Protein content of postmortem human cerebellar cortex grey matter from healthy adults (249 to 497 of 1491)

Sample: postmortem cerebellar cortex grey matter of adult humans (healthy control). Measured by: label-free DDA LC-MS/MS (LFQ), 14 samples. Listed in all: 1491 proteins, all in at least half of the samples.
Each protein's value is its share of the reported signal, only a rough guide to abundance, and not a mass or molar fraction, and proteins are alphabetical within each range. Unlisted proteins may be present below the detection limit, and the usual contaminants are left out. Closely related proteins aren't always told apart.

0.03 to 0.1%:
gene	accession
ABHD10	Q9NUJ1
ACAT1	P24752
ACLY	P53396
ACOT7	O00154
ADD1	P35611
ADD2	P35612
AHCY	P23526
AHCYL1	O43865
ALDH6A1	Q02252
ALDH9A1	P49189
ANXA2/ANXA2P2	P07355
AP2A1	O95782
AP2A2	O94973
APOA1	P02647
ARF1/ARF3	P84077
ARPC2	O15144
ATP1B2	P14415
ATP2A2	P16615
ATP2B1	P20020
ATP5PF	P18859
ATP6V0A1	Q93050
ATP6V1C1	P21283
ATP6V1D	Q9Y5K8
ATP6V1H	Q9UI12
CANX	P27824
CAP1	Q01518
CCT4	P50991
CCT5	P48643
CCT6A	P40227
CCT7	Q99832
CCT8	P50990
CFL2	Q9Y281
CISD1	Q9NZ45
CLTB	P09497
COTL1	Q14019
COX5A	P20674
COX6C	P09669
CPLX2	Q6PUV4
CRYM	Q14894
CSRP1	P21291
DCTN2	Q13561
DLAT	P10515
DNM1L	O00429
DPP6	P42658
DPYSL3	Q14195
DPYSL4	O14531
DST	Q03001
ECHS1	P30084
EEF1A1P5/EEF1A1	Q5VTE0
EEF2	P13639
EIF5A/EIF5A2/EIF5AL1	P63241
ETFB	P38117
FGA	P02671
FGG	P02679
FKBP4	Q02790
FLNA	P21333
FTL	P02792
GANAB	Q14697
GLOD4	Q9HC38
GMFB	P60983
GNAQ	P50148
GPD2	P43304
GRHPR	Q9UBQ7
GSR	P00390
GSTM1/GSTM4	P09488
GSTM2	P28161
H1-2	P16403
HAGH	Q16775
HDGF	P51858
HINT1	P49773
HNRNPA3	P51991
HNRNPD	Q14103
HNRNPL	P14866
HNRNPR	O43390
HPRT1	P00492
HSPA2	P54652
HSPA4	P34932
HSPH1	Q92598
IDH3A	P50213
IDH3B	O43837
IGHA1/IGHA2	P01876
IGKC	P01834
IGSF8	Q969P0
ILF3	Q12906
KHSRP	Q92945
KIF5C	O60282
KRAS	P01116
L1CAM	P32004
LANCL1	O43813
LMNA	P02545
LMNB1	P20700
LRRC57	Q8N9N7
MAOB	P27338
MAP1A	P78559
MAP1LC3B/MAP1LC3B2	Q9GZQ8
MAP4	P27816
MAPK1	P28482
MAPRE3	Q9UPY8
MARCKSL1	P49006
MSN	P26038
MYH10	P35580
NAPA	P54920
NDUFA5	Q16718
NDUFA9	Q16795
NDUFB10	O96000
NDUFB9	Q9Y6M9
NDUFS3	O75489
NFASC	O94856
NHERF1	O14745
NRCAM	Q92823
NTM	Q9P121
NUCKS1	Q9H1E3
OPA1	O60313
PACSIN1	Q9BY11
PDCD6IP	Q8WUM4
PDHB	P11177
PFN2	P35080
PGD	P52209
PHGDH	O43175
PON2	Q15165
PPIB	P23284
PPP1R7	Q15435
PPP3R1	P63098
PPT1	P50897
PRDX3	P30048
PSAT1	Q9Y617
PTPRZ1	P23471
QDPR	P09417
RAB10	P61026
RAB2A	P61019
RAB5C	P51148
RAB6A	P20340
RAC1/RAC2	P63000
RPN1	P04843
RTN3	O95197
RTN4	Q9NQC3
S100A1	P23297
SCGN	O76038
SCRN1	Q12765
SEPTIN2	Q15019
SEPTIN4	O43236
SEPTIN6	Q14141
SERPINB6	P35237
SFPQ	P23246
SFXN1	Q9H9B4
SKP1	P63208
SLC1A3	P43003
SLC25A12	O75746
SLC25A6	P12236
SLC3A2	P08195
SLC4A4	Q9Y6R1
SLC8A2	Q9UPR5
SMS	P52788
SPTB	P11277
SPTBN2	O15020
ST13/ST13P4	P50502
SUCLA2	Q9P2R7
SUMO2	P61956
SV2A	Q7L0J3
SYNE2	Q8WXH0
SYT2	Q8N9I0
TAGLN3	Q9UI15
TMOD2	Q9NZR1
TPM3	P06753
TRIM2	Q9C040
TUBA4A	P68366
TUBB2A	Q13885
TUBB3	Q13509
UBA52	P62987
UBE2N	P61088
UBE2V2	Q15819
UGP2	Q16851
VAPA	Q9P0L0
VIM	P08670
WDR1	O75083
YWHAH	Q04917

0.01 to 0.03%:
gene	accession
A2M	P01023
AARS1	P49588
ACBD7	Q8N6N7
ACOT13	Q9NPJ3
ACTN4	O43707
ADD3	Q9UEY8
AKAP12	Q02952
ANP32A	P39687
AP2M1	Q96CW1
API5	Q9BZZ5
APMAP	Q9HDC9
ARHGDIB	P52566
ATP5MK	Q96IX5
AUH	Q13825
C1QBP	Q07021
C3	P01024
CA8	P35219
CAMK2B	Q13554
CTTN	Q14247
CYB5R3	P00387
DDT	P30046
DECR1	Q16698
DES	P17661
DNM3	Q9UQ16
DPYSL5	Q9BPU6
EEF1B2	P24534
EEF1G	P26641
EHD1	Q9H4M9
ENOPH1	Q9UHY7
EPHX1	P07099
FABP5	Q01469
FARSB	Q9NSD9
FASN	P49327
GSTM3	P21266
GSTO1	P78417
H3-3A/H3-5/H3-7/…	P84243
HADH	Q16836
HNRNPA1/HNRNPA1L2	P09651
HSPA12A	O43301
LHPP	Q9H008
LRRC59	Q96AG4
MAP2K1	Q02750
MYH9	P35579
MYO5A	Q9Y4I1
NCAM2	O15394
NCKAP1	Q9Y2A7
NCL	P19338
NDUFA6	P56556
NDUFS2	O75306
NDUFS5	O43920
NPM1	P06748
PA2G4	Q9UQ80
PAFAH1B1	P43034
PCMT1	P22061
PFKM	P08237
PHB1	P35232
PLCB1	Q9NQ66
PRRT2	Q7Z6L0
RAB14	P61106
RHOB	P62745
SARS1	P49591
SDHA	P31040
SDHB	P21912
SH3GLB2	Q9NR46
SIRT2	Q8IXJ6
SLC44A2	Q8IWA5
SYP	P08247
TCP1	P17987
TLN1	Q9Y490
TPM1	P09493
TPPP3	Q9BW30
TTN	Q8WZ42
TUBB	P07437